Title: Mus musculus S100a9 (Protein S100-A9)

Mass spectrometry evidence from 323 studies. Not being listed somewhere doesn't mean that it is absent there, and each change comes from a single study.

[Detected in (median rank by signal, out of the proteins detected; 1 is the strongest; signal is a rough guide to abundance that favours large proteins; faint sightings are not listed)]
Hoxb8-derived neutrophils | no. 1 of 3900 (1 study)
monocytic MDSCs | no. 1 of 1900 (1 study)
blood myeloid cells | no. 2 of 6000 (1 study)
lung neutrophils | no. 2 of 4000 (2 studies, 1 to 4)
myeloid-derived suppressor cells | no. 2 of 340 (1 study)
bone marrow myeloid cells | no. 2 of 300 (1 study)
bone marrow | no. 6 of 2600 (5 studies, 4 to 17)
forearm bone | no. 11 of 6400 (1 study)
bone marrow neutrophils | no. 8 of 3700 (4 studies, 1 to 16)
pelvis | no. 11 of 6100 (1 study)
calvaria | no. 13 of 4600 (1 study)
femur | no. 19 of 3700 (2 studies, 8 to 30)
lineage-negative bone marrow cells | no. 20 of 4000 (1 study)
kidney abscess (Mus musculus with Staphylococcus aureus) | no. 18 of 2100 (1 study)
spleen | no. 42 of 6100 (13 studies, middle half 36 to 160)
saliva | no. 41 of 2700 (1 study)
AML cells | no. 60 of 5600 (1 study)
bone marrow inflammatory monocytes | no. 73 of 6700 (1 study)
preosteoclasts | no. 74 of 5600 (1 study)
abscess interface (Mus musculus with Staphylococcus aureus) | no. 61 of 2200 (1 study)
pancreatic ductal adenocarcinoma xenograft (Homo sapiens with Mus musculus) | no. 89 of 2800 (1 study)
splenic red pulp macrophages | no. 140 of 6400 (1 study)
blood progenitor cells | no. 160 of 8300 (1 study)
cochlea | no. 72 of 1300 (1 study)
peripheral nerve | no. 120 of 2900 (1 study)
oral lavage | no. 32 of 200 (1 study)
leukemia stem cells | no. 180 of 6100 (2 studies, 100 to 260)
cecal submucosal edema | no. 110 of 2100 (1 study)
synovial fluid | no. 120 of 2000 (1 study)
bone marrow-derived dendritic cells | no. 140 of 2900 (2 studies, 22 to 270)
lung | no. 250 of 5000 (22 studies, middle half 120 to 390)
Ba/F3 cells | no. 250 of 4900 (1 study)
skin | no. 200 of 2600 (3 studies, 76 to 1200)
spinal cord macrophages | no. 380 of 8400 (1 study)
feces (Mus musculus with microbial community) | no. 66 of 170 (1 study)
microglia | no. 410 of 6100 (6 studies, 94 to 3300)
intestinal dendritic cells | no. 130 of 580 (1 study)
bone marrow-derived dendritic cells (Mus musculus with Murine coronavirus) | no. 300 of 2600 (1 study)
bronchoalveolar lavage fluid | no. 200 of 1100 (3 studies, 4 to 380)
cecal contents (microbial community with Mus musculus) | no. 280 of 1800 (1 study)
colon | no. 520 of 5700 (6 studies, 30 to 2600)
humerus | no. 110 of 240 (1 study)
feces | no. 230 of 990 (1 study)
brain endothelial cells | no. 480 of 4300 (5 studies, 110 to 1100)
paw skin | no. 620 of 6900 (2 studies, 260 to 980)
intestinal epithelial cells | no. 640 of 7300 (1 study)
late 1-cell embryo | no. 550 of 5200 (2 studies, 250 to 850)
colon epithelial cells | no. 750 of 6800 (3 studies, 500 to 1000)
liver-recruited macrophages | no. 640 of 4600 (1 study)
cortical GFP-negative cells | no. 590 of 3900 (2 studies, 440 to 750)
urine | no. 240 of 610 (5 studies, 93 to 390)
hepatocellular carcinoma tumor | no. 350 of 1100 (1 study)
bone marrow monocytes | no. 680 of 4100 (1 study)
forepaw | no. 660 of 3500 (1 study)
LSK hematopoietic stem and progenitor cells | no. 440 of 1500 (1 study)
lung tumor | no. 800 of 5000 (2 studies, 120 to 1500)
bone marrow pro/pre-B cells | no. 780 of 4200 (1 study)
fetal liver HSPCs | no. 760 of 3300 (1 study)
MII oocytes | no. 970 of 5200 (2 studies, 470 to 1500)
heart infarct border zone | no. 740 of 2900 (1 study)
colon (Mus musculus with Citrobacter rodentium) | no. 960 of 4700 (1 study)
blood plasma | no. 440 of 900 (8 studies, middle half 380 to 610)
glomerulus | no. 1000 of 4200 (5 studies, 410 to 2700)
ascites | no. 590 of 1500 (2 studies, 450 to 740)
right atrium | no. 1300 of 5500 (1 study)
alveolar type 2 cells | no. 1100 of 3700 (1 study)
orthotopic ovarian tumor | no. 560 of 930 (1 study)
right ventricle | no. 1300 of 5000 (2 studies, 840 to 1800)
colonic mucus | no. 760 of 1500 (1 study)
jejunum | no. 1700 of 7600 (2 studies)
glomeruli | no. 2000 of 9700 (1 study)
dorsal root ganglion | no. 1800 of 7900 (3 studies, 400 to 2400)
blood basophils | no. 1300 of 3700 (1 study)
skeletal muscle | no. 1300 of 3800 (7 studies, 460 to 2400)
macrophages | no. 1700 of 5500 (2 studies, 800 to 2500)
sciatic nerve | no. 1900 of 6700 (4 studies, 280 to 4900)
thymus | no. 2100 of 7900 (2 studies, 2100 to 2200)
cultured microglia | no. 2100 of 7000 (1 study)
liver | no. 1800 of 5100 (67 studies, middle half 1100 to 2300)
bone marrow-derived macrophages | no. 2000 of 6200 (8 studies, middle half 1600 to 3300)
heart left ventricle | no. 1500 of 3500 (4 studies, 920 to 2900)
gonadal adipose tissue | no. 2100 of 6400 (1 study)
epididymal white adipose tissue | no. 1800 of 4800 (5 studies, 1100 to 2500)
cecum | no. 1700 of 4200 (1 study)
RAW264.7 cells | no. 1400 of 2800 (1 study)
subcutaneous white adipose tissue | no. 2200 of 6100 (3 studies, 1900 to 2500)
pancreas | no. 2500 of 7400 (2 studies, 960 to 3900)
left ventricle | no. 2000 of 4900 (3 studies, 750 to 3700)
neuroblastoma tumor | no. 2700 of 8200 (2 studies, 2100 to 3200)
soleus muscle | no. 1800 of 3600 (2 studies, 1200 to 2400)
brown adipose tissue | no. 2200 of 5300 (6 studies, 920 to 3400)
spinal cord | no. 1800 of 3400 (4 studies, 200 to 3000)
kidney | no. 2500 of 6600 (13 studies, middle half 1700 to 3200)
CD4+ T cells | no. 2600 of 7100 (4 studies, 670 to 5000)
forebrain | no. 2700 of 7600 (1 study)
prefrontal cortex | no. 2400 of 5500 (2 studies, 1400 to 3400)
heart | no. 2300 of 4800 (16 studies, middle half 1700 to 3100)
back skin | no. 2000 of 3600 (1 study)
intestine | no. 3000 of 7800 (2 studies, 2700 to 3200)
diaphragm | no. 2700 of 6100 (1 study)
muscle satellite cells | no. 1800 of 2700 (1 study)
visceral adipose tissue | no. 3300 of 8700 (1 study)
pancreatic epithelial cells | no. 2600 of 5400 (1 study)
left atrium | no. 2600 of 5500 (1 study)
stomach | no. 3200 of 8000 (2 studies, 3000 to 3500)
aorta | no. 2300 of 3600 (3 studies, 360 to 3300)
colon epithelium (Mus musculus with Citrobacter rodentium) | no. 3000 of 6300 (1 study)
subcutaneous adipose tissue | no. 3500 of 8700 (1 study)
tendon | no. 2400 of 3600 (1 study)
cardiomyocytes | no. 3000 of 5500 (1 study)
kidney glomerulus | no. 4000 of 8800 (1 study)
brain | no. 3400 of 6300 (6 studies, 950 to 5100)
pancreatic islets | no. 3700 of 7000 (2 studies, 2500 to 4800)
preCFU-E bone marrow progenitors | no. 2900 of 4400 (1 study)
peritoneal exudate cells | no. 3000 of 4700 (1 study)
adipose tissue | no. 3700 of 6500 (1 study)
hypothalamus | no. 3800 of 6300 (3 studies, 2900 to 4000)
hippocampus | no. 3400 of 4900 (5 studies, 2600 to 5100)
ileum | no. 4100 of 6100 (1 study)
gonadal white adipocytes | no. 4900 of 7600 (1 study)

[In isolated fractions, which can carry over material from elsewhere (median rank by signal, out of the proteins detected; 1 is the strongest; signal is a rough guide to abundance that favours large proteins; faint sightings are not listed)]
bone marrow neutrophils, neutrophil extracellular traps | no. 1 of 4600 (1 study)
bone marrow neutrophils, neutrophil extracellular traps (Mus musculus with SFTS virus) | no. 1 of 4200 (1 study)
lung, nuclear extract | no. 20 of 7400 (1 study)
bone marrow c-Kit+ cells, culture medium | no. 8 of 1000 (1 study)
mast cell intracellular traps, secretome | no. 7 of 440 (1 study)
lung, soluble fraction | no. 28 of 1900 (1 study)
bone marrow, cytoplasm | no. 56 of 7300 (1 study)
lung, insoluble fraction | no. 58 of 2000 (1 study)
pancreas, extracellular matrix-enriched fraction | no. 65 of 1200 (1 study)
bone marrow, membranes | no. 190 of 8500 (1 study)
bone marrow-derived dendritic cells, phagosomes | no. 120 of 2300 (1 study)
liver, nuclear extract | no. 400 of 6500 (1 study)
blood plasma, extracellular vesicles | no. 230 of 1700 (2 studies, 210 to 260)
kidney, nuclear extract | no. 570 of 7200 (1 study)
bone marrow-derived macrophages, culture medium | no. 300 of 1200 (1 study)
liver, post-nuclear supernatant | no. 720 of 3800 (1 study)
liver, extracellular matrix | no. 770 of 2800 (1 study)

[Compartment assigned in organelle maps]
nucleus (UniProt gives secreted and cytoplasm) | liver

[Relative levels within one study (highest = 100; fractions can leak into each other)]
spleen 100, lung 64, skeletal muscle 40, liver 35, down to heart 23
lung 100, spleen 47, thymus 1
late 1-cell embryo 100, 4-cell embryo 50, MII oocytes 50, late 2-cell embryo 36, down to blastocyst 15
cultured microglia 100, microglia 28
liver 100, kidney 63, brain 51
bone marrow 100, spleen 21, lung 3, liver 1, down to brain 1
paw skin 100, dorsal root ganglion 50, sciatic nerve 10, dorsal spinal cord 2

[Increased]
aorta segments of adult male Ldlr-/- mice; angiotensin II infusion vs saline: 2.2x (n=48)
blood serum of adult male C57BL/6JCrl mice; adenine-induced chronic kidney disease vs control diet, both vehicle-treated: 2.9x (n=5)
conditioned medium (secretome) of cultured c-Rel knockout mouse bone marrow-derived macrophages; M1 polarisation vs M0, c-Rel knockout macrophages: 1.7x (n=4)
Ly6C-high CD11b-low monocytes (homeostatic osteoclast precursors) sorted from bone marrow of mice; chronic inflammation vs control, in CD11b-low precursors: 2.2x (n=4)
brains of adult mice; LPS vs vehicle: 5.4x (n=5)
brain of C57BL/6J mice; 4 weeks vs 1 week of age: quantified only in 4 weeks (n=9)
bronchoalveolar lavage fluid of mice after intratracheal instillation; carbon black (162 µg, day 1) vs vehicle control: 4.9x (n=3)
bronchoalveolar lavage fluid of mice; LPS (48 h) vs unchallenged, wild type mice: 14x
bronchoalveolar lavage fluid of mice; LPS (48 h) vs unchallenged, mannose receptor knockout mice: 18x
decellularized extracellular matrix of colon from mice; DSS colitis day 10 vs healthy: 6.6x (n=5)
decellularized extracellular matrix of colon from mice; DSS colitis day 38 vs healthy: 11x (n=5)
decellularized extracellular matrix of colon from mice; DSS colitis day 80 vs healthy: 6.2x (n=5)
isolated colonic epithelial cells of mice; epithelial Dhps deletion vs floxed control, both infected with Citrobacter rodentium: 13x (n=3)
EpCAM+ colonic epithelial cells sorted from distal colon of C57BL/6 mice; wild-type C. rodentium-attached cells (6 dpi) vs uninfected: 3.9x (n=3)
EpCAM+ colonic epithelial cells sorted from distal colon of C57BL/6 mice; C. rodentium-attached vs non-attached cells, wild-type infection at 6 dpi: 1.5x (n=3)
distal colon of mice; treated vs untreated: 130x (n=8)
forepaws of mice; RDEB vs wild type, 3-4 weeks old: 7.3x (n=3)
heart of young mice; cardiac-specific Cox10 knockout vs wild type: 1.6x (n=5)
Hoxb8-immortalized myeloid progenitors from C57BL/6 mice differentiated into macrophages in culture; CCDC134 knockout vs control sgRen: 1.9x (n=4)
neutrophils differentiated from mouse Hoxb8 cells for 4 days vs mouse Hoxb8 cell-derived progenitors, before differentiation; day 4 neutrophils vs day 0 progenitors, control cells: 1300x (n=3)
paraffin-embedded ileum of female C57BL/6 mice; Schistosoma mansoni infection (7 weeks) vs uninfected: 19x (n=3)
intestinal crypts from 100-day-old Apc+/Min mice; Stard7 intestinal epithelial knockout vs Stard7 floxed control, in Apc+/Min mice: 23x (n=5)
intestinal epithelial cells isolated from the colon of mice; wild-type Citrobacter rodentium infection vs uninfected: 20x (n=2)
kidney of adult mice; unilateral ureteral obstruction vs sham operation: 14x (n=5)
kidney of adult male C57BL/6 mice; sepsis-associated acute kidney injury vs sepsis without kidney injury, both 24 h after LPS: 2.7x (n=6)
kidney of male mice; ischemia-reperfusion injury vs sham, both on control diet: 18x (n=3)
kidney of male mice; ischemia-reperfusion injury vs sham, both on methionine-deprived diet: 4.9x (n=3)
kidney of mice with hepatocyte-specific Uox deletion and control mice; liver-specific Uox knockout vs control: 2.6x (n=6)
left ventricle of adult mice; high-fat diet, L-NAME and chronic hypoxia vs standard chow diet: 2.4x (n=5)
Lin-negative leukemia stem cells sorted from spleens of leukemic mice; Slc6a6 (TauT) knockout vs wild type: 6.1x (n=5)
liver of C57BL/6N-background mice; Apc/Smad4 intestinal cancer cachexia vs wild-type littermates, females: 2.7x (n=2)
liver of C57BL/6N-background mice; Apc/Smad4 intestinal cancer cachexia vs wild-type littermates, males: 2.8x (n=2)
liver of BALB/c nude mice; SEKI melanoma xenograft cachexia vs tumour-free controls, females: 2.3x (n=2)
liver of BALB/c nude mice; SEKI melanoma xenograft cachexia vs tumour-free controls, males: 1.8x (n=2)
liver of mice; CDAHFD vs regular chow: 6.3x (n=6)
livers of adult female mice after 24 h fasting; hepatocyte Tsc1 knockout with RagA GTP vs wild type: 3.2x (n=4)
liver of mice; advanced NASH (fibrotic) vs normal: 2.9x (n=8)
liver of mice; liver-specific Lonp1 knockout vs wild type: 2.6x (n=3)
cytoplasmic fraction of livers from 3-month-old C57BL/6 mice; hepatocyte-specific Atg7 knockout vs control: 2.3x
cytoplasmic fraction of livers from 3-month-old C57BL/6 mice; hepatocyte Atg7 knockout with p62 S351A vs control: 4.2x
liver of adult male CD2F1 mice; C26 tumour-bearing cachexia vs PBS control, both vehicle-treated: 4.7x (n=4)
liver of mice; with gut microbiota vs germ-free, both fed high oleic safflower oil diet: 3.4x (n=5)
liver of adult male mice; fast food-mimicking diet vs low-fat diet, both at 22 °C for 24 weeks: 3.6x (n=6)
liver of mice; high-fat diet vs normal chow diet: 3.8x (n=8)
lung of adult male C57BL/6 mice; LPS vs saline control: 11x (n=3)
lung of adult male C57BL/6 mice; LPS plus insulin vs saline control: 9.4x (n=3)
lung of mice; Bothrops jararaca venom (3 h) vs saline: 2.3x (n=6)
mouse macrophages in culture; Neisseria OMVs (50 µg/mL, 24 h) vs PBS: 1.7x (n=3)
purified monocytic myeloid-derived suppressor cells differentiated ex vivo from bone marrow of C57BL/6 mice vs ex vivo differentiated bone marrow-derived myeloid cells of C57BL/6 mice cultured in B16F0-MCSF conditioned medium; monocytic MDSC vs TAM: 100x (n=3)
pancreas of mice; cerulein-induced acute pancreatitis vs sham: 10x (n=6)
proximal colon of mice; treated vs untreated: 240x (n=8)
sciatic nerve of 4-week-old female mice; spared nerve injury vs sham surgery, 7 days after: 2.9x (n=6)
sciatic nerve of 12-week-old male mice; spared nerve injury vs sham surgery, 7 days after: 3.4x (n=6)
sciatic nerve of 4-week-old male mice; spared nerve injury vs sham surgery, 14 days after: 4.2x (n=6)
sciatic nerve tissue of adult mice; low-pain neuromas vs uninjured intact nerves: 1.4x (n=6)
skin of mice; skin incision vs sham: 14x (n=3)
back skin of adult mice; imiquimod with vehicle gel vs vehicle gel only: 120x (n=6)
tears of adult female mice; corneal abrasion (18 h) vs basal, in Pax6+/+ mice: 5.9x (n=5)
tears of adult female mice; corneal abrasion (18 h) vs basal, in Pax6+/- mutant mice: 19x (n=5)
tears of adult male mice; corneal abrasion (18 h) vs basal, in Pax6+/- mutant mice: 98x (n=5)

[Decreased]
mouse oocytes and preimplantation embryos; 8-cell embryo vs 4-cell embryo: 1.7x (n=3)
blood plasma of haptoglobin-knockout mice; 5 days after Trypanosoma brucei brucei infection vs before infection, in haptoglobin-knockout mice: 13x (n=4)
FACS-sorted blood progenitor cells from mice; GATA-2 -77 enhancer mutant vs wild type: 5.3x (n=3)
cytoplasmic fraction of bone marrow cells from INR leukemic mice co-cultured with bone marrow endothelial cells; Compound 27 Elovl1 inhibitor (5 days) vs vehicle: 3.4x (n=3)
membrane fraction of bone marrow cells from INR leukemic mice co-cultured with bone marrow endothelial cells; Compound 27 Elovl1 inhibitor (7 days) vs vehicle: 3.5x (n=3)
flow-sorted bone marrow neutrophils of adult mice; Candida albicans infection (5 days) vs PBS injection: 2.2x (n=3)
interscapular brown adipose tissue of mice; high-fat diet vs normal chow diet: 2.5x (n=4)
CD8+ T cells from wild-type mice; CD3/CD28 stimulation for 48 h vs not stimulated, Foxk1 knockout: 7x (n=4)
cecum of adult female C57BL/6J mice; germ-free vs conventional microbiota: 4.9x (n=7)
cochleae of male BALB/c mice vs cochleae of adult male BALB/c mice; neonatal vs normal-hearing adult: 63x (n=3)
kidney of C57BL/6J mice; 4 weeks vs 1 week of age: 2x (n=10)
kidney of male mice; methionine-deprived diet vs control diet, both after ischemia-reperfusion injury: 3.1x (n=3)
mouse oocytes and preimplantation embryos; late 2-cell embryo vs late 1-cell embryo: 2.6x (n=3)
liver of C57BL/6J mice; 4 weeks vs 1 week of age: 7.4x (n=10)
lung of adult C57BL/6J mice; bleomycin (21 days) vs PBS, in wild type: 1.4x (n=3)
allograft tumors of mouse melanoma cells grown in C57BL/6 mice; Ndufs4 knockout vs non-targeting control: 4.6x (n=4)
mouse oocytes and preimplantation embryos; morula vs 8-cell embryo: 1.6x (n=3)
primary hepatocytes isolated from liver of adult male C57BL/6NTac mice and 2D-cultured vs liver of adult male C57BL/6NTac mice; 24 h 2D culture of primary hepatocytes vs whole liver: 29x (n=8)
right ventricle of adult mice; chronic hypoxia vs standard chow diet (normoxia): 3.2x (n=4)
back skin of mice; old vs young: 3.6x (n=4)
back skin of adult mice; zileuton vs vehicle gel, both with imiquimod: 2.9x (n=6)
back skin of adult mice; cligosiban vs vehicle gel, both with imiquimod: 2.6x (n=6)
back skin of adult mice; anti-IL-17RA antibody vs vehicle gel, both with imiquimod: 2.3x (n=6)

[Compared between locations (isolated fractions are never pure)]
Mus musculus; abscess interface vs cortex, 10 days post infection: 300x higher (n=2)
Mus musculus bone marrow monocytes; CD11b-high vs CD11b-low precursors, both from control mice: 6.8x higher (n=4)
Mus musculus; GFP-positive interneurons vs GFP-negative cells, both from sham mice: quantified only in Sham GFP- (n=6)
Mus musculus; GFP-positive interneurons vs GFP-negative cells, both sham: 7.4x lower (n=6)
Mus musculus; dorsal spinal cord vs dorsal root ganglia: 22x lower (n=6)
Mus musculus nuclear extract; kidney vs liver, ZT7: 2.8x lower (n=3)
Mus musculus; abscess vs cortex, 4 days post infection: 67x higher (n=3)
Mus musculus; abscess vs cortex, 10 days post infection: 160x higher (n=2)
Mus musculus; liver vs brain: 1.9x higher (n=2)
Mus musculus nuclear extract; lung vs liver, ZT7: 9.5x higher (n=3)
Mus musculus nuclear extract; lung vs liver, ZT10: 16x higher (n=3)
Mus musculus; thymus vs spleen: 37x lower (n=3)